# PF3D7_1407900, plasmepsin I in Plasmodium falciparum

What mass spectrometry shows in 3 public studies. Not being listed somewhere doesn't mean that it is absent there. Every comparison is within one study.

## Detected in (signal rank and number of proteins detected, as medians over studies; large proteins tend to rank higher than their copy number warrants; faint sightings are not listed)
* cultured cells (Plasmodium falciparum with Homo sapiens) | rank 260 of 2500 (1 study)
* cultured cells | rank 110 of 440 (1 study)

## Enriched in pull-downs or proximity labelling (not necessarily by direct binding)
* probe 1590 pull-down vs DMSO control [probe pull-downs from saponin-freed Plasmodium falciparum 3D7 blood-stage parasites]: 33x (n=3)
* probe 1591 pull-down vs DMSO control [probe pull-downs from saponin-freed Plasmodium falciparum 3D7 blood-stage parasites]: 15x (n=3)